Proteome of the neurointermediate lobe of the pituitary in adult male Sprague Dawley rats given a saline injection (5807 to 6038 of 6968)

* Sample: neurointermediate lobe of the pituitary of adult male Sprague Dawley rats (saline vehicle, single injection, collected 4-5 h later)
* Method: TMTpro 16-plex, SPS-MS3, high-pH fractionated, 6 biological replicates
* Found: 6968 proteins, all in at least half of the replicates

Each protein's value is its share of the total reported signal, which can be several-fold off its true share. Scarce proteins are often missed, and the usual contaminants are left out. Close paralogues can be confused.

5807. Tent4b, Terminal nucleotidyltransferase 4B [A0A0G2K239]	15 ppm
5808. Slc39a14, Solute carrier family 39 (Zinc transporter), member 14 (Predicted) [D3ZZM0]	15 ppm
5809. Gpc6, Glypican 6 [A0A8I6A609]	15 ppm
5810. Fastkd2, FAST kinase domain-containing protein 2, mitochondrial [Q5M7V7]	15 ppm
5811. Dpy19l3, Dpy-19-like C-mannosyltransferase 3 [D4A9G5]	15 ppm
5812. LOC100911769, Band 4.1-like protein 1 [A0A0G2K0B2]	15 ppm
5813. Slitrk6, SLIT and NTRK-like family, member 6 [D3ZP44]	15 ppm
5814. Adcy9, Adenylate cyclase 9 [M0R5U4]	15 ppm
5815. Elmo3, Engulfment and cell motility protein 3 [Q499U2]	15 ppm
5816. Kif3c, Kinesin-like protein KIF3C [O55165]	15 ppm
5817. Fyn, Tyrosine-protein kinase Fyn [Q62844]	15 ppm
5818. Amigo2, Amphoterin-induced protein 2 [A0A0G2JSI9]	15 ppm
5819. C2cd4c, C2 calcium-dependent domain-containing 4C [D3ZLU0]	15 ppm
5820. Mpz, Myelin protein P0 [P06907]	15 ppm
5821. Plek, Pleckstrin [Q4KM33]	15 ppm
5822. Fgl2, Fibrinogen-like 2 [G3V7P2]	15 ppm
5823. Dpy30, Protein dpy-30 homolog [Q8K3E7]	15 ppm
5824. Ppox, Protoporphyrinogen oxidase [D3ZVN7]	15 ppm
5825. Mcfd2, Multiple coagulation factor deficiency 2 [Q6GQY2]	15 ppm
5826. Ccdc86, Coiled-coil domain-containing protein 86 [Q5XIB5]	15 ppm
5827. Trmt6, tRNA (adenine(58)-N(1))-methyltransferase non-catalytic subunit TRM6 [D3ZVK3]	15 ppm
5828. Pabir1, P2R1A-PPP2R2A-interacting phosphatase regulator 1 [Q6AYT4]	15 ppm
5829. Rpp40, Ribonuclease P protein subunit p40 [A0A8I5Y2C9]	15 ppm
5830. Dmwd, DM1 locus, WD repeat-containing [M0RDT6]	15 ppm
5831. Abcb9, ABC-type oligopeptide transporter ABCB9 [Q9QYJ4]	15 ppm
5832. Ap1s2, Adaptor-related protein complex 1, sigma 2 subunit [A0A8I5ZVG9]	15 ppm
5833. Lemd3, LEM domain-containing 3 [A0A8I6GK62]	15 ppm
5834. Ndufa3, NADH dehydrogenase [ubiquinone] 1 alpha subcomplex subunit 3 [A0A0G2KAA3]	15 ppm
5835. Ube2f, NEDD8-conjugating enzyme UBE2F [Q5U203]	15 ppm
5836. Myh15, Myosin, heavy chain 15 [A0A0G2JY53]	15 ppm
5837. Crh, Corticoliberin [P01143]	15 ppm
5838. Supt4h1, Transcription elongation factor SPT4 [B5DEM7]	15 ppm
5839. Aif1l, Allograft inflammatory factor 1-like [D3ZRD9]	14 ppm
5840. Fam107a, Actin-associated protein FAM107A [Q566E1]	14 ppm
5841. Sin3b, SIN3 transcription regulator family member B [A0A8I6G8L9]	14 ppm
5842. Serac1, Serine active site-containing 1 [A0A8I6A2J2]	14 ppm
5843. Prpf18, Pre-mRNA-splicing factor 18 [A0A8I5ZZP7]	14 ppm
5844. Smoc1, SPARC-related modular calcium-binding 1 [A0A8J8Y7C5]	14 ppm
5845. Trit1, tRNA dimethylallyltransferase [D4A175]	14 ppm
5846. Nab2, Ngfi-A binding protein 2, isoform CRA_a [A0A8I6B288]	14 ppm
5847. Atp5f1e, ATP synthase F(1) complex subunit epsilon, mitochondrial [P29418]	14 ppm
5848. Pm20d2, Xaa-Arg dipeptidase [D4AAB5]	14 ppm
5849. Trim21, RING-type E3 ubiquitin transferase [D4ACF2]	14 ppm
5850. Yod1, Ubiquitin thioesterase OTU1 [Q32Q05]	14 ppm
5851. Ppp2r2d, Serine/threonine-protein phosphatase 2A 55 kDa regulatory subunit B delta isoform [A0A8I6AVG4]	14 ppm
5852. Arid4a, AT-rich interaction domain 4A [A0A8I6AQP2]	14 ppm
5853. Aasdhppt, L-aminoadipate-semialdehyde dehydrogenase-phosphopantetheinyl transferase [B2RYJ4]	14 ppm
5854. Metap1d, Methionine aminopeptidase [G3V670]	14 ppm
5855. Abhd10, Palmitoyl-protein thioesterase ABHD10, mitochondrial [Q5I0K5]	14 ppm
5856. Fhip2a, FHF complex subunit HOOK-interacting protein 2A [A0A8I5ZMI3]	14 ppm
5857. Macrod1, ADP-ribose glycohydrolase MACROD1 [A0A8I6AN55]	14 ppm
5858. Tstd3, Thiosulfate sulfurtransferase-like domain-containing 3 [A0A8I6GJH7]	14 ppm
5859. Ears2, Probable glutamate--tRNA ligase, mitochondrial [M0RAI4]	14 ppm
5860. Gcat, Glycine C-acetyltransferase [A0A0G2K2Q2]	14 ppm
5861. Bcl7a, Uncharacterized protein [A0A0G2K1R2]	14 ppm
5862. Castor2, Cytosolic arginine sensor for mTORC1 subunit 2 [G3V665]	14 ppm
5863. Hgfac, HGF activator [F7ELL4]	14 ppm
5864. Prex2, Phosphatidylinositol-3,4,5-trisphosphate-dependent Rac exchange factor 2 [A0A0G2KA11]	14 ppm
5865. Mrps33, Mitochondrial ribosomal protein S33 [Q0ZFS4]	14 ppm
5866. Mrm3, Mitochondrial rRNA methyltransferase 3 [D3ZQG0]	14 ppm
5867. Mettl9, Methyltransferase-like 9 [D3ZZ04]	14 ppm
5868. Dpagt1, Dolichyl-phosphate N-acetylglucosaminephosphotransferase 1 [F7EMK2]	14 ppm
5869. Sash3, SAM and SH3 domain-containing 3 [F7EM42]	14 ppm
5870. Arhgap22, Rho GTPase-activating protein 22 [A0A8I6APD0]	14 ppm
5871. Ca13, Carbonic anhydrase [B5DFG6]	14 ppm
5872. Slc9a9, Sodium/hydrogen exchanger 9 [D4A7H1]	14 ppm
5873. Slc16a10, Monocarboxylate transporter 10 [Q91Y77]	14 ppm
5874. Agrp, Agouti related protein homolog (Mouse) [F1MAG1]	14 ppm
5875. Hmbox1, Homeobox-containing 1 [A0A8I6A3H7]	14 ppm
5876. Ube3b, HECT-type E3 ubiquitin transferase [M0R8Z5]	14 ppm
5877. Zmym2, Zinc finger MYM-type-containing 2 [A0A8I6AEP0]	14 ppm
5878. Fshb, Follitropin subunit beta [P18427]	14 ppm
5879. Pard6b, Par-6 family cell polarity regulator beta [D4A2F2]	14 ppm
5880. Hlcs, Holocarboxylase synthetase [A0A8I6A968]	14 ppm
5881. Dohh, Deoxyhypusine hydroxylase [Q5PPJ4]	14 ppm
5882. Pacc1, Proton-activated chloride channel [Q66H28]	14 ppm
5883. Sgpp1, Sphingosine-1-phosphate phosphatase 1 [F1LPB0]	14 ppm
5884. Cacng8, Voltage-dependent calcium channel gamma-8 subunit [Q8VHW5]	14 ppm
5885. Atp8b2, ATPase phospholipid-transporting 8B2 [A0A8I5Y9D1]	14 ppm
5886. Ep300, E1A-binding protein p300 [A0A8I6G641]	14 ppm
5887. Ptar1, Protein prenyltransferase alpha subunit repeat containing 1, isoform CRA_b [D3ZWG9]	14 ppm
5888. D3ZEN2, Gp_dh_C domain-containing protein	14 ppm
5889. Slc35a1, Solute carrier family 35 member A1 [D3ZZ48]	14 ppm
5890. Kif1b, 6-phosphogluconate dehydrogenase, decarboxylating [A0A0G2KA12]	14 ppm
5891. Get1, Guided entry of tail-anchored proteins factor 1 [Q6P6S5]	14 ppm
5892. Grid2, Glutamate receptor ionotropic, delta-2 [Q63226]	14 ppm
5893. Pdcd2, Programmed cell death protein 2 [P47816]	14 ppm
5894. Chchd10, Coiled-coil-helix-coiled-coil-helix domain-containing 10 [Q63ZY8]	14 ppm
5895. Utp15, U3 small nucleolar RNA-associated protein 15 homolog [A2RRU3]	14 ppm
5896. Prpf40b, Pre-mRNA-processing factor 40 homolog B [F1LTJ8]	14 ppm
5897. Lpcat1, Lysophosphatidylcholine acyltransferase 1 [Q1HAQ0]	14 ppm
5898. Epb41l5, Band 4.1-like protein 5 [Q5FVG2]	14 ppm
5899. Mid1, E3 ubiquitin-protein ligase Midline-1 [P82458]	14 ppm
5900. Serpina10, Protein Z-dependent protease inhibitor [Q62975]	14 ppm
5901. Mettl16, Methyltransferase-like 16 [A0A8I5ZQX2]	14 ppm
5902. Sh3pxd2a, SH3 and PX domains 2A [A0A8I6AKV6]	14 ppm
5903. Hint1l2, Histidine triad nucleotide binding protein 1 like 2 [A0A8I5ZQ74]	14 ppm
5904. Xpnpep3, Xaa-Pro aminopeptidase 3 [A0A8I6AJ36]	14 ppm
5905. Galnt16, Polypeptide N-acetylgalactosaminyltransferase [F1LQN1]	14 ppm
5906. LOC108352369, Guanine nucleotide-binding protein subunit gamma [F2Z3T8]	14 ppm
5907. Snx24, Sorting nexin-24 [Q5U2S5]	14 ppm
5908. Tmem33, Transmembrane protein 33 [Q9Z142]	14 ppm
5909. Col23a1, Collagen alpha-1(XXIII) chain [Q810Y4]	14 ppm
5910. Lipa, Lysosomal acid lipase/cholesteryl ester hydrolase [F7F0N1]	14 ppm
5911. Kdelr1, ER lumen protein-retaining receptor 1 [Q569A6]	14 ppm
5912. Esam, Endothelial cell-selective adhesion molecule [Q6AYD4]	14 ppm
5913. Kcna3, Potassium voltage-gated channel subfamily A member 3 [P15384]	14 ppm
5914. Plekhf2, Pleckstrin homology and FYVE domain-containing 2 [B1WBV4]	14 ppm
5915. C1s, Complement C1s subcomponent [A0A8I6A2W2]	14 ppm
5916. Selenow, Selenoprotein W [P63301]	14 ppm
5917. Zmiz1, Zinc finger, MIZ-type-containing 1 [A0A8I5ZU59]	14 ppm
5918. Selenon, Selenoprotein N [F1LTZ2]	14 ppm
5919. Jagn1, Protein jagunal homolog 1 [Q4KM64]	14 ppm
5920. RGD1310429, Similar to Protein Njmu-R1 [D3ZEJ9]	14 ppm
5921. Zfyve1, Zinc finger FYVE-type-containing 1 [D4A3T4]	14 ppm
5922. Sult1a1, Sulfotransferase 1A1 [P17988]	14 ppm
5923. Neu1, Exo-alpha-sialidase [Q6MG70]	14 ppm
5924. Smg8, Nonsense-mediated mRNA decay factor SMG8 [D3ZQ80]	14 ppm
5925. Trh, Pro-thyrotropin-releasing hormone [P01150]	14 ppm
5926. Ptprk, Uncharacterized protein [A0A8J8XMU1]	14 ppm
5927. Sh3d19, SH3 domain-containing 19 [A0A8I6A086]	14 ppm
5928. Gne, Bifunctional UDP-N-acetylglucosamine 2-epimerase/N-acetylmannosamine kinase [O35826]	14 ppm
5929. Mapkap1, Target of rapamycin complex 2 subunit MAPKAP1 [Q6AYF1]	14 ppm
5930. Chmp2b, Charged multivesicular body protein 2B [F1M8B7]	14 ppm
5931. Zfr2, Zinc finger RNA-binding protein 2 [A0A8I5Y1D0]	14 ppm
5932. Ca3, Carbonic anhydrase 3 [P14141]	14 ppm
5933. Bdh1, D-beta-hydroxybutyrate dehydrogenase, mitochondrial [P29147]	14 ppm
5934. RGD1560784, Similar to RIKEN cDNA B630019K06 [D3ZL45]	14 ppm
5935. M0R838, Ig-like domain-containing protein	14 ppm
5936. Inpp5e, Phosphatidylinositol polyphosphate 5-phosphatase type IV [F1LPS7]	14 ppm
5937. Sugct, Succinyl-CoA:glutarate CoA-transferase [Q68FU4]	14 ppm
5938. Smim12, Small integral membrane protein 12 [D4ACP2]	14 ppm
5939. Gabarapl1, Gamma-aminobutyric acid receptor-associated protein-like 1 [Q0VGK0]	14 ppm
5940. Gcc1, GRIP and coiled-coil domain-containing 1 [D3ZPA1]	14 ppm
5941. Prpf38b, Pre-mRNA-splicing factor 38B [A0A8I6G9I2]	14 ppm
5942. Sap130, Sin3A-associated protein 130 [D3ZLP9]	14 ppm
5943. Smg7, SMG7 nonsense mediated mRNA decay factor [D4ACJ3]	14 ppm
5944. Prcp, Prolylcarboxypeptidase [A0A8I6AN30]	14 ppm
5945. Ints10, Integrator complex subunit 10 [A0A0G2K8E5]	14 ppm
5946. Tmem184b, Transmembrane protein 184B [A0A0G2K0C2]	13 ppm
5947. Rab33a, RAB33A, member RAS oncogene family [D3ZCU8]	13 ppm
5948. Rgs10, Regulator of G-protein-signaling 10 [A0A8I6A7A9]	13 ppm
5949. Epg5, Ectopic P-granules autophagy protein 5 homolog [A0A0G2JZ84]	13 ppm
5950. Ttc25, Outer dynein arm-docking complex subunit 4 [A0A0G2KAE9]	13 ppm
5951. Hdac8, Histone deacetylase 8 [A0A8I6ALD5]	13 ppm
5952. Mrpl23, Large ribosomal subunit protein uL23m [Q63750]	13 ppm
5953. Crispld2, Cysteine-rich secretory protein LCCL domain-containing 2 [A0A0G2JUW3]	13 ppm
5954. Spire1, Spire-type actin nucleation factor 1 [A0A8I6B5T2]	13 ppm
5955. Dennd4b, DENN domain-containing 4B [F1LTT7]	13 ppm
5956. Ctu2, Cytoplasmic tRNA 2-thiolation protein 2 [Q3B7U4]	13 ppm
5957. Crybg1, Crystallin beta-gamma domain-containing 1 [D3ZD79]	13 ppm
5958. ENSRNOG00000067894, Ig-like domain-containing protein [F1M5J8]	13 ppm
5959. Ksr1, Kinase suppressor of ras 1 [A0A8I6ADF9]	13 ppm
5960. Cyp2s1, Cytochrome P450 [D4A820]	13 ppm
5961. Terf2, Telomeric repeat-binding factor [D3ZJF7]	13 ppm
5962. Als2, Alsin [P0C5Y8]	13 ppm
5963. Sgk3, Serine/threonine-protein kinase Sgk3 [M0R582]	13 ppm
5964. Gkap1, G kinase-anchoring protein 1 [Q5XIG5]	13 ppm
5965. Fam126b, Family with sequence similarity 126, member B [A0A8I6A5B0]	13 ppm
5966. Oaf, Out at first protein homolog [Q6AYE5]	13 ppm
5967. Gapdh-ps2, Glyceraldehyde-3-phosphate dehydrogenase [D3ZGY4]	13 ppm
5968. Spry4, Sprouty RTK signaling antagonist 4 [D3ZJA3]	13 ppm
5969. Hikeshi, Protein Hikeshi [Q5M808]	13 ppm
5970. AABR07039210.1, NHS-like 2 [A0A8I6A1F6]	13 ppm
5971. Ano8, Anoctamin 8 [A0A8I6AIH0]	13 ppm
5972. Fam172a, Family with sequence similarity 172, member A [A0A8I6GH74]	13 ppm
5973. Atg13, Autophagy-related protein 13 [D3ZA45]	13 ppm
5974. Rps4y2, 40S ribosomal protein S4 [D3ZX01]	13 ppm
5975. Tmem192, Transmembrane protein 192 [A0A8I6AEY9]	13 ppm
5976. Nop10, Nucleolar protein 10 [D3ZMP6]	13 ppm
5977. Q5M951, UPF0688 protein C1orf174 homolog	13 ppm
5978. Vasn, Vasorin [D3ZAE6]	13 ppm
5979. Calcrl, Calcitonin gene-related peptide type 1 receptor [Q63118]	13 ppm
5980. Ercc2, General transcription and DNA repair factor IIH helicase subunit XPD [D3ZEG9]	13 ppm
5981. Prxl2b, Prostamide/prostaglandin F synthase [D3ZVR7]	13 ppm
5982. Myl1, Myosin light chain 1/3, skeletal muscle isoform [P02600]	13 ppm
5983. Eml3, EMAP-like 3 [D4A4R1]	13 ppm
5984. Rbm33, RNA-binding motif protein 33 [A0A8I6AN05]	13 ppm
5985. LOC502176, Ab1-331 [Q7TP86]	13 ppm
5986. Cpne5, Copine 5 [A0A8I6AER2]	13 ppm
5987. LOC100911166, RNA pseudouridine synthase domain-containing 2 [D4ACD4]	13 ppm
5988. Efcab14, EF-hand calcium-binding domain 14 [D3ZTM7]	13 ppm
5989. Stn1, CST complex subunit STN1 [A0A0H2UHR9]	13 ppm
5990. Prrt2, Proline-rich transmembrane protein 2 [D3ZFB6]	13 ppm
5991. Hmmr, Hyaluronan-mediated motility receptor [P97779]	13 ppm
5992. Ctbp2, C-terminal-binding protein 2 [Q9EQH5]	13 ppm
5993. Surf2, Surfeit 2 [A0A8I5ZX02]	13 ppm
5994. Telo2, Telomere length regulation protein TEL2 homolog [D3ZQ30]	13 ppm
5995. Fmnl3, Formin-like 3 [A0A8I5ZLE1]	13 ppm
5996. Pdf, Peptide deformylase [F1LVY9]	13 ppm
5997. Chd1l, Chromodomain helicase DNA-binding protein 1-like [D4ACG6]	13 ppm
5998. Vamp4, Vesicle-associated membrane protein 4 [A0A096MJ99]	13 ppm
5999. Rdh10, Retinol dehydrogenase 10 [Q80ZF7]	13 ppm
6000. Fam104b, VCP nuclear cofactor family member 2 [A0A8I6A804]	13 ppm
6001. Nudt18, 8-oxo-dGDP phosphatase NUDT18 [Q641Y7]	13 ppm
6002. Nedd4l, NEDD4-like E3 ubiquitin protein ligase [A0A8I6GLU0]	13 ppm
6003. Gan, Gigaxonin [D3ZRI9]	13 ppm
6004. A0A8I6A583, Uncharacterized protein	13 ppm
6005. RGD1304624, Similar to RIKEN cDNA 2700097O09 [D4A3D3]	13 ppm
6006. Wwox, WW domain-containing oxidoreductase [A0A8I6AEI3]	13 ppm
6007. Stard3nl, STARD3 N-terminal-like [A0A8I6A152]	13 ppm
6008. Fut11, GDP-fucose protein O-fucosyltransferase 4 [Q68FV3]	13 ppm
6009. Atg5, Autophagy protein 5 [Q3MQ06]	13 ppm
6010. LOC691083, Thioesterase superfamily member 7 [A0A0G2JYZ9]	13 ppm
6011. Mocs2, Molybdopterin synthase catalytic subunit [Q6AY59]	13 ppm
6012. Timm10b, Mitochondrial import inner membrane translocase subunit Tim10 B [Q9R1B1]	13 ppm
6013. Chpf2, Chondroitin-polymerizing factor 2 [A0A8I6AI88]	13 ppm
6014. A0A8I6B4A1, Uncharacterized protein	13 ppm
6015. Zfyve28, Zinc finger FYVE-type-containing 28 [A0A8I5ZMR3]	13 ppm
6016. Cdc42ep1, Cdc42 effector protein 1 [A1A5P0]	13 ppm
6017. Ssbp2, Single-stranded DNA-binding protein 2 [A0A8I6GBJ4]	13 ppm
6018. Mtres1, Mitochondrial transcription rescue factor 1 [A0A8I6A8Y4]	13 ppm
6019. Med13, Mediator complex subunit 13 [A0A8I5YBV3]	13 ppm
6020. Prorsd1, PrdX deacylase domain-containing protein 1 [B2RZA5]	13 ppm
6021. Rngtt, mRNA-capping enzyme [D3ZH30]	13 ppm
6022. LOC100911305, Methionine--tRNA ligase, mitochondrial [D4A9V7]	13 ppm
6023. Slc39a9, Zinc transporter ZIP9 [Q3KR82]	13 ppm
6024. Ntrk3, NT-3 growth factor receptor [Q03351]	12 ppm
6025. Cdh6, Cadherin-6 [F1LQP8]	12 ppm
6026. Plod2, Procollagen-lysine,2-oxoglutarate 5-dioxygenase 2 [Q811A3]	12 ppm
6027. Keap1, Kelch-like ECH-associated protein 1 [P57790]	12 ppm
6028. Glmp, Glycosylated lysosomal membrane protein [A0A8I6A2T1]	12 ppm
6029. Pex5l, PEX5-related protein [A0A8I6AMT2]	12 ppm
6030. Steap3, Metalloreductase STEAP3 [A0A8I6AGN2]	12 ppm
6031. Bcan, Brevican core protein [G3V8G4]	12 ppm
6032. Bag4, BAG cochaperone 4 [A0A8I6AP78]	12 ppm
6033. Phospho2, Pyridoxal phosphate phosphatase PHOSPHO2 [Q66HC4]	12 ppm
6034. Sh3bp5l, RCG34685, isoform CRA_b [B2GUX8]	12 ppm
6035. Fam126a, Family with sequence similarity 126, member A [A0A8I5ZKS4]	12 ppm
6036. C1ql1, Adiponectin l [D3ZEN8]	12 ppm
6037. RGD1307443, Similar to mKIAA0319 protein [A0A8I5ZUN7]	12 ppm
6038. Taok3, Serine/threonine-protein kinase TAO3 [Q53UA7]	12 ppm